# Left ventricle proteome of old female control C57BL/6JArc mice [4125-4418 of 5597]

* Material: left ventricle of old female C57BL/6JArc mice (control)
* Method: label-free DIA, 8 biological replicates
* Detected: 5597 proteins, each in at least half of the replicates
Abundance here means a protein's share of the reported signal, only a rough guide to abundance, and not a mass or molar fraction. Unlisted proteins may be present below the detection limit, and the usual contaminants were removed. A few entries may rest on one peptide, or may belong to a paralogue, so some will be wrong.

| rank | gene name | accession | abundance (ppm) | seen in |
| --- | --- | --- | --- | --- |
| 4125 | Farp1 | F8VPU2 | 4.9 | 8/8 |
| 4126 | Cabs1 | Q8C633 | 4.9 | 7/8 |
| 4127 | Styxl2 | Q148W8 | 4.9 | 8/8 |
| 4128 | Naa20 | P61600 | 4.9 | 8/8 |
| 4129 | Plekho2 | Q8K124 | 4.9 | 7/8 |
| 4130 | Stx16 | Q8BVI5 | 4.9 | 8/8 |
| 4131 | Itgb5 | O70309 | 4.9 | 8/8 |
| 4132 | Wdr26 | Q8C6G8 | 4.9 | 8/8 |
| 4133 | Slc22a3 | Q9WTW5 | 4.9 | 8/8 |
| 4134 | Golph3 | Q9CRA5 | 4.9 | 8/8 |
| 4135 | Scyl2 | Q8CFE4 | 4.9 | 8/8 |
| 4136 | Gck | P52792 | 4.8 | 8/8 |
| 4137 | Fam185a | Q7TPD2 | 4.8 | 8/8 |
| 4138 | Pet117 | P0DJF2 | 4.8 | 7/8 |
| 4139 | Plpp1 | Q61469 | 4.8 | 8/8 |
| 4140 | Gorasp1 | Q91X51 | 4.8 | 7/8 |
| 4141 | Lrrc40 | Q9CRC8 | 4.8 | 8/8 |
| 4142 | Rnf181 | Q9CY62 | 4.8 | 8/8 |
| 4143 | Cmtm4 | Q8CJ61 | 4.8 | 8/8 |
| 4144 | Fam3c | Q91VU0 | 4.8 | 8/8 |
| 4145 | Rcn3 | Q8BH97 | 4.8 | 8/8 |
| 4146 | Nedd1 | P33215 | 4.8 | 8/8 |
| 4147 | Hook1 | Q8BIL5 | 4.8 | 8/8 |
| 4148 | Myef2 | Q8C854 | 4.8 | 7/8 |
| 4149 | Rpusd4 | Q9CWX4 | 4.8 | 8/8 |
| 4150 | Ttc27 | Q8CD92 | 4.8 | 7/8 |
| 4151 | Grn | P28798 | 4.8 | 7/8 |
| 4152 | Sf3a2 | Q62203 | 4.8 | 7/8 |
| 4153 | Vrk1 | Q80X41 | 4.8 | 8/8 |
| 4154 | Htatsf1 | Q8BGC0 | 4.8 | 8/8 |
| 4155 | Meak7 | Q8K0P3 | 4.8 | 8/8 |
| 4156 | Osbpl3 | Q9DBS9 | 4.8 | 8/8 |
| 4157 | Mark3 | Q03141 | 4.8 | 8/8 |
| 4158 | Lyar | Q08288 | 4.8 | 7/8 |
| 4159 | Raver1 | Q9CW46 | 4.8 | 8/8 |
| 4160 | Yipf3 | Q3UDR8 | 4.8 | 8/8 |
| 4161 | Tsr2 | Q8C8T8 | 4.8 | 7/8 |
| 4162 | Mtrex | Q9CZU3 | 4.8 | 8/8 |
| 4163 | Myl11 | P97457 | 4.8 | 7/8 |
| 4164 | Cnot4 | Q8BT14 | 4.8 | 7/8 |
| 4165 | Stab1 | Q8R4Y4 | 4.8 | 8/8 |
| 4166 | Immp1l | Q9CQU8 | 4.8 | 8/8 |
| 4167 | Fmod | P50608 | 4.8 | 5/8 |
| 4168 | Ubr1 | O70481 | 4.8 | 8/8 |
| 4169 | Thoc6 | Q5U4D9 | 4.8 | 6/8 |
| 4170 | Serinc3 | Q9QZI9 | 4.7 | 6/8 |
| 4171 | Nt5e | Q61503 | 4.7 | 8/8 |
| 4172 | Cd2ap | Q9JLQ0 | 4.7 | 8/8 |
| 4173 | Exosc7 | Q9D0M0 | 4.7 | 8/8 |
| 4174 | Plekhf1 | Q3TB82 | 4.7 | 8/8 |
| 4175 | Stau2 | Q8CJ67 | 4.7 | 8/8 |
| 4176 | Dlgap4 | B1AZP2 | 4.7 | 7/8 |
| 4177 | Prmt7 | Q922X9 | 4.7 | 8/8 |
| 4178 | Ctbp2 | P56546 | 4.7 | 8/8 |
| 4179 | Inpp4b | Q6P1Y8 | 4.7 | 8/8 |
| 4180 | Polr2h | Q923G2 | 4.7 | 7/8 |
| 4181 | Adissp | Q9D1K7 | 4.7 | 7/8 |
| 4182 | Uox | P25688 | 4.7 | 5/8 |
| 4183 | Rmdn2 | Q8BSE0 | 4.7 | 8/8 |
| 4184 | Mtrfr | Q80VP5 | 4.7 | 8/8 |
| 4185 | Slc25a25 | A2ASZ8 | 4.7 | 7/8 |
| 4186 | Urm1 | Q9D2P4 | 4.7 | 8/8 |
| 4187 | Fbxo3 | Q9DC63 | 4.7 | 8/8 |
| 4188 | Npc1 | O35604 | 4.7 | 8/8 |
| 4189 | Hemk2 | Q6SKR2 | 4.7 | 8/8 |
| 4190 | Rock1 | P70335 | 4.7 | 8/8 |
| 4191 | Uprt | B1AVZ0 | 4.7 | 8/8 |
| 4192 | Polr2d | Q9D7M8 | 4.7 | 6/8 |
| 4193 | Atg7 | Q9D906 | 4.7 | 8/8 |
| 4194 | Mcl1 | P97287 | 4.7 | 8/8 |
| 4195 | Cyp26a1 | O55127 | 4.7 | 8/8 |
| 4196 | Rufy3 | Q9D394 | 4.7 | 8/8 |
| 4197 | Mknk1 | O08605 | 4.7 | 8/8 |
| 4198 | Pomgnt2 | Q8BW41 | 4.7 | 8/8 |
| 4199 | Amfr | Q9R049 | 4.6 | 8/8 |
| 4200 | Inpp5j | P59644 | 4.6 | 8/8 |
| 4201 | Prkcq | Q02111 | 4.6 | 8/8 |
| 4202 | P03977 | P03977 | 4.6 | 5/8 |
| 4203 | Epb41l1 | Q9Z2H5 | 4.6 | 7/8 |
| 4204 | Abcc3 | B2RX12 | 4.6 | 7/8 |
| 4205 | Zc2hc1a | Q8BJH1 | 4.6 | 7/8 |
| 4206 | Upf2 | A2AT37 | 4.6 | 8/8 |
| 4207 | Ipo9 | Q91YE6 | 4.6 | 8/8 |
| 4208 | Pitpnc1 | Q8K4R4 | 4.6 | 7/8 |
| 4209 | Cnpy3 | Q9DAU1 | 4.6 | 7/8 |
| 4210 | Ccz1 | Q8C1Y8 | 4.6 | 8/8 |
| 4211 | Jmjd7 | P0C872 | 4.6 | 8/8 |
| 4212 | Il1rap | Q61730 | 4.6 | 8/8 |
| 4213 | Btd | Q8CIF4 | 4.6 | 8/8 |
| 4214 | Mboat7 | Q8CHK3 | 4.6 | 6/8 |
| 4215 | Rnaset2a/Rnaset2b | C0HKG5 | 4.6 | 8/8 |
| 4216 | Lrrfip1 | Q3UZ39 | 4.6 | 7/8 |
| 4217 | Aaas | P58742 | 4.6 | 8/8 |
| 4218 | Tcn2 | O88968 | 4.6 | 7/8 |
| 4219 | Sh2d4b | A6X942 | 4.6 | 8/8 |
| 4220 | Tmem63a | Q91YT8 | 4.6 | 8/8 |
| 4221 | Ano6 | Q6P9J9 | 4.5 | 7/8 |
| 4222 | Adpgk | Q8VDL4 | 4.5 | 8/8 |
| 4223 | Cdkn1b | P46414 | 4.5 | 8/8 |
| 4224 | Crp | P14847 | 4.5 | 7/8 |
| 4225 | Prrc1 | Q3UPH1 | 4.5 | 8/8 |
| 4226 | Bloc1s5 | Q8R015 | 4.5 | 7/8 |
| 4227 | Rimoc1 | Q8BR90 | 4.5 | 8/8 |
| 4228 | Kdelr1 | Q99JH8 | 4.5 | 8/8 |
| 4229 | Tmbim6 | Q9D2C7 | 4.5 | 8/8 |
| 4230 | Islr | Q6GU68 | 4.5 | 6/8 |
| 4231 | Mink1 | Q9JM52 | 4.5 | 8/8 |
| 4232 | Git2 | Q9JLQ2 | 4.5 | 8/8 |
| 4233 | Gpc4 | P51655 | 4.5 | 8/8 |
| 4234 | Skic2 | Q6NZR5 | 4.5 | 8/8 |
| 4235 | Znrd2 | P56873 | 4.5 | 8/8 |
| 4236 | Galns | Q571E4 | 4.5 | 7/8 |
| 4237 | Glipr2 | Q9CYL5 | 4.5 | 8/8 |
| 4238 | Prkca | P20444 | 4.5 | 8/8 |
| 4239 | Eif2ak2 | Q03963 | 4.5 | 8/8 |
| 4240 | Iqgap2 | Q3UQ44 | 4.5 | 8/8 |
| 4241 | Gba1 | P17439 | 4.5 | 8/8 |
| 4242 | Washc5 | Q8C2E7 | 4.5 | 8/8 |
| 4243 | C1qa | P98086 | 4.5 | 8/8 |
| 4244 | Mrpl51 | Q9CPY1 | 4.5 | 8/8 |
| 4245 | Dym | Q8CHY3 | 4.4 | 8/8 |
| 4246 | Ggps1 | Q9WTN0 | 4.4 | 8/8 |
| 4247 | Msrb1 | Q9JLC3 | 4.4 | 7/8 |
| 4248 | Ddx28 | Q9CWT6 | 4.4 | 8/8 |
| 4249 | Zc3hav1 | Q3UPF5 | 4.4 | 8/8 |
| 4250 | Rad21 | Q61550 | 4.4 | 8/8 |
| 4251 | Nup85 | Q8R480 | 4.4 | 8/8 |
| 4252 | Cd82 | P40237 | 4.4 | 8/8 |
| 4253 | Igfals | P70389 | 4.4 | 8/8 |
| 4254 | Entpd5 | Q9WUZ9 | 4.4 | 8/8 |
| 4255 | Xrcc6 | P23475 | 4.4 | 8/8 |
| 4256 | Vps52 | Q8C754 | 4.4 | 8/8 |
| 4257 | Trub2 | Q91WG3 | 4.4 | 8/8 |
| 4258 | Ryr3 | A2AGL3 | 4.4 | 8/8 |
| 4259 | Lsm14a | Q8K2F8 | 4.4 | 8/8 |
| 4260 | Kif2a | P28740 | 4.4 | 8/8 |
| 4261 | Bcas3 | Q8CCN5 | 4.4 | 8/8 |
| 4262 | Rab2b | P59279 | 4.4 | 6/8 |
| 4263 | Lgals8 | Q9JL15 | 4.4 | 7/8 |
| 4264 | Fam174b | Q8K064 | 4.4 | 8/8 |
| 4265 | Slc9a6 | A1L3P4 | 4.4 | 8/8 |
| 4266 | Casp6 | O08738 | 4.4 | 8/8 |
| 4267 | Ppp4r2 | Q0VGB7 | 4.4 | 8/8 |
| 4268 | Rbm17 | Q8JZX4 | 4.4 | 8/8 |
| 4269 | Pcolce | Q61398 | 4.4 | 8/8 |
| 4270 | Bsdc1 | Q80Y55 | 4.4 | 7/8 |
| 4271 | P01671 | P01671 | 4.4 | 7/8 |
| 4272 | Fsd1l | Q8BYN5 | 4.4 | 8/8 |
| 4273 | Exosc6 | Q8BTW3 | 4.4 | 8/8 |
| 4274 | Golga2 | Q921M4 | 4.4 | 8/8 |
| 4275 | Trp53i11 | Q4QQM4 | 4.4 | 7/8 |
| 4276 | Ppp1r13b | Q62415 | 4.3 | 8/8 |
| 4277 | Cfap251 | E9Q743 | 4.3 | 4/8 |
| 4278 | Anapc4 | Q91W96 | 4.3 | 8/8 |
| 4279 | Mrto4 | Q9D0I8 | 4.3 | 6/8 |
| 4280 | Nup107 | Q8BH74 | 4.3 | 8/8 |
| 4281 | Kif16b | B1AVY7 | 4.3 | 8/8 |
| 4282 | Wipf1 | Q8K1I7 | 4.3 | 7/8 |
| 4283 | Cnp | P16330 | 4.3 | 7/8 |
| 4284 | Cers4 | Q9D6J1 | 4.3 | 7/8 |
| 4285 | Dnajb1 | Q9QYJ3 | 4.3 | 8/8 |
| 4286 | Ergic3 | Q9CQE7 | 4.3 | 8/8 |
| 4287 | Snrk | Q8VDU5 | 4.3 | 8/8 |
| 4288 | Creb1 | Q01147 | 4.3 | 8/8 |
| 4289 | Atp9a | O70228 | 4.3 | 8/8 |
| 4290 | Degs1 | O09005 | 4.3 | 8/8 |
| 4291 | P01636 | P01636 | 4.3 | 5/8 |
| 4292 | Synm | Q70IV5 | 4.3 | 8/8 |
| 4293 | Wdr5 | P61965 | 4.3 | 8/8 |
| 4294 | Pon2 | Q62086 | 4.3 | 8/8 |
| 4295 | Chac2 | Q9CQG1 | 4.3 | 7/8 |
| 4296 | Ppp1r14a | Q91VC7 | 4.3 | 7/8 |
| 4297 | Vamp7 | P70280 | 4.3 | 8/8 |
| 4298 | H2-T23 | P06339 | 4.3 | 5/8 |
| 4299 | Ap3s1 | Q9DCR2 | 4.3 | 8/8 |
| 4300 | Stard10 | Q9JMD3 | 4.3 | 7/8 |
| 4301 | Fam210b | Q9D8B6 | 4.3 | 7/8 |
| 4302 | Abhd5 | Q9DBL9 | 4.3 | 8/8 |
| 4303 | Smco1 | Q8CEZ1 | 4.3 | 8/8 |
| 4304 | Polrmt | Q8BKF1 | 4.3 | 6/8 |
| 4305 | Znf22 | Q9ERU3 | 4.2 | 8/8 |
| 4306 | Usp46 | P62069 | 4.2 | 8/8 |
| 4307 | Hdac1 | O09106 | 4.2 | 6/8 |
| 4308 | Psmg2 | Q9EST4 | 4.2 | 8/8 |
| 4309 | Sel1l | Q9Z2G6 | 4.2 | 8/8 |
| 4310 | Ndrg4 | Q8BTG7 | 4.2 | 8/8 |
| 4311 | Ntmt1 | Q8R2U4 | 4.2 | 8/8 |
| 4312 | Nkiras2 | Q9CR56 | 4.2 | 7/8 |
| 4313 | Ppp1r11 | Q8K1L5 | 4.2 | 8/8 |
| 4314 | Dpp7 | Q9ET22 | 4.2 | 8/8 |
| 4315 | Npl | Q9DCJ9 | 4.2 | 7/8 |
| 4316 | Map1lc3b | Q9CQV6 | 4.2 | 6/8 |
| 4317 | Ece1 | Q4PZA2 | 4.2 | 8/8 |
| 4318 | Ubr2 | Q6WKZ8 | 4.2 | 8/8 |
| 4319 | Sphk2 | Q9JIA7 | 4.2 | 8/8 |
| 4320 | Arg1 | Q61176 | 4.2 | 5/8 |
| 4321 | Fhod1 | Q6P9Q4 | 4.2 | 8/8 |
| 4322 | Ebag9 | Q9D0V7 | 4.2 | 5/8 |
| 4323 | Dnajc25 | A2ALW5 | 4.2 | 8/8 |
| 4324 | Pum1 | Q80U78 | 4.2 | 8/8 |
| 4325 | Susd2 | Q9DBX3 | 4.2 | 7/8 |
| 4326 | Ugdh | O70475 | 4.2 | 8/8 |
| 4327 | Ntpcr | Q9CQA9 | 4.2 | 8/8 |
| 4328 | Unc119b | Q8C4B4 | 4.2 | 8/8 |
| 4329 | Chmp7 | Q8R1T1 | 4.2 | 8/8 |
| 4330 | Irf3 | P70671 | 4.2 | 8/8 |
| 4331 | Zc3h15 | Q3TIV5 | 4.2 | 8/8 |
| 4332 | Bet1 | O35623 | 4.1 | 6/8 |
| 4333 | Gltp | Q9JL62 | 4.1 | 8/8 |
| 4334 | Ehd3 | Q9QXY6 | 4.1 | 8/8 |
| 4335 | Srpk3 | Q9Z0G2 | 4.1 | 8/8 |
| 4336 | Ifi204 | P0DOV2 | 4.1 | 8/8 |
| 4337 | Ifit2 | Q64112 | 4.1 | 8/8 |
| 4338 | Rpa3 | Q9CQ71 | 4.1 | 7/8 |
| 4339 | Pih1d1 | Q9CQJ2 | 4.1 | 7/8 |
| 4340 | Nras | P08556 | 4.1 | 7/8 |
| 4341 | Hectd3 | Q3U487 | 4.1 | 8/8 |
| 4342 | Vma22 | Q8VE99 | 4.1 | 8/8 |
| 4343 | Ppp3cc | P48455 | 4.1 | 8/8 |
| 4344 | Rbm12 | Q8R4X3 | 4.1 | 7/8 |
| 4345 | Vcpip1 | Q8CDG3 | 4.1 | 8/8 |
| 4346 | Cops7b | Q8BV13 | 4.1 | 8/8 |
| 4347 | Vps37b | Q8R0J7 | 4.1 | 8/8 |
| 4348 | Exosc3 | Q7TQK4 | 4.1 | 8/8 |
| 4349 | Snx7 | Q9CY18 | 4.1 | 7/8 |
| 4350 | Ptcd1 | Q8C2E4 | 4.1 | 8/8 |
| 4351 | Focad | A2AKG8 | 4.1 | 8/8 |
| 4352 | Mbd2 | Q9Z2E1 | 4.1 | 8/8 |
| 4353 | Agfg2 | Q80WC7 | 4.1 | 8/8 |
| 4354 | Itch | Q8C863 | 4.1 | 8/8 |
| 4355 | Qtrt2 | B8ZXI1 | 4.1 | 6/8 |
| 4356 | Osbp2 | Q5QNQ6 | 4.1 | 8/8 |
| 4357 | Rbm25 | B2RY56 | 4.1 | 8/8 |
| 4358 | Poglut2 | Q9JHP7 | 4.1 | 8/8 |
| 4359 | Txnrd3 | Q99MD6 | 4.1 | 8/8 |
| 4360 | Prkd2 | Q8BZ03 | 4.1 | 8/8 |
| 4361 | Fam25a | Q8CF02 | 4.1 | 7/8 |
| 4362 | Cmtr1 | Q9DBC3 | 4.1 | 8/8 |
| 4363 | Commd7 | Q8BG94 | 4.1 | 8/8 |
| 4364 | P01806 | P01806 | 4.1 | 5/8 |
| 4365 | Umps | P13439 | 4.1 | 8/8 |
| 4366 | Txlna | Q6PAM1 | 4.1 | 8/8 |
| 4367 | Lonp2 | Q9DBN5 | 4.1 | 8/8 |
| 4368 | Grb10 | Q60760 | 4.1 | 8/8 |
| 4369 | Cdc73 | Q8JZM7 | 4 | 7/8 |
| 4370 | Kiaa2013 | Q91X21 | 4 | 8/8 |
| 4371 | Fhip1a | Q505K2 | 4 | 8/8 |
| 4372 | Aup1 | P70295 | 4 | 8/8 |
| 4373 | Mlst8 | Q9DCJ1 | 4 | 8/8 |
| 4374 | Dis3l2 | Q8CI75 | 4 | 8/8 |
| 4375 | Smad4 | P97471 | 4 | 8/8 |
| 4376 | Mcfd2 | Q8K5B2 | 4 | 7/8 |
| 4377 | Trafd1 | Q3UDK1 | 4 | 7/8 |
| 4378 | Nfkb1 | P25799 | 4 | 8/8 |
| 4379 | Xrn2 | Q9DBR1 | 4 | 8/8 |
| 4380 | Sdf2 | Q9DCT5 | 4 | 8/8 |
| 4381 | Atpsckmt | Q9D1Z3 | 4 | 7/8 |
| 4382 | Icmt | Q9EQK7 | 4 | 8/8 |
| 4383 | Mttp | O08601 | 4 | 8/8 |
| 4384 | Phf5a | P83870 | 4 | 8/8 |
| 4385 | Hspa1l | P16627 | 4 | 6/8 |
| 4386 | Bbx | Q8VBW5 | 4 | 8/8 |
| 4387 | Mad2l1bp | Q9DCX1 | 4 | 7/8 |
| 4388 | Golga7 | Q91W53 | 4 | 6/8 |
| 4389 | Atg5 | Q99J83 | 4 | 8/8 |
| 4390 | Tubb3 | Q9ERD7 | 4 | 8/8 |
| 4391 | Ap1s1 | P61967 | 4 | 8/8 |
| 4392 | Snrpe | P62305 | 4 | 8/8 |
| 4393 | Mat1a | Q91X83 | 4 | 5/8 |
| 4394 | Sec14l2 | Q99J08 | 4 | 6/8 |
| 4395 | Pde1c | Q64338 | 4 | 8/8 |
| 4396 | Zranb2 | Q9R020 | 4 | 8/8 |
| 4397 | Swap70 | Q6A028 | 4 | 8/8 |
| 4398 | Dynlt1 | P51807 | 4 | 8/8 |
| 4399 | Papss2 | O88428 | 3.9 | 8/8 |
| 4400 | Lsm14b | Q8CGC4 | 3.9 | 8/8 |
| 4401 | Tbk1 | Q9WUN2 | 3.9 | 8/8 |
| 4402 | Slc9a1 | Q61165 | 3.9 | 8/8 |
| 4403 | Art4 | Q9CRA0 | 3.9 | 7/8 |
| 4404 | Ralgapa2 | A3KGS3 | 3.9 | 8/8 |
| 4405 | Znf326 | O88291 | 3.9 | 8/8 |
| 4406 | Sh2b1 | Q91ZM2 | 3.9 | 8/8 |
| 4407 | Htt | P42859 | 3.9 | 8/8 |
| 4408 | Pik3ca | P42337 | 3.9 | 7/8 |
| 4409 | Larp4 | Q8BWW4 | 3.9 | 8/8 |
| 4410 | Tubb4a | Q9D6F9 | 3.9 | 7/8 |
| 4411 | Tubgcp2 | Q921G8 | 3.9 | 8/8 |
| 4412 | Scn4b | Q7M729 | 3.9 | 8/8 |
| 4413 | Ddx18 | Q8K363 | 3.9 | 8/8 |
| 4414 | Wdr45b | Q9CR39 | 3.9 | 8/8 |
| 4415 | Dnajb12 | Q9QYI4 | 3.9 | 8/8 |
| 4416 | Plxnb1 | Q8CJH3 | 3.9 | 8/8 |
| 4417 | Pitpnm2 | Q6ZPQ6 | 3.9 | 8/8 |
| 4418 | Tk2 | Q9R088 | 3.9 | 8/8 |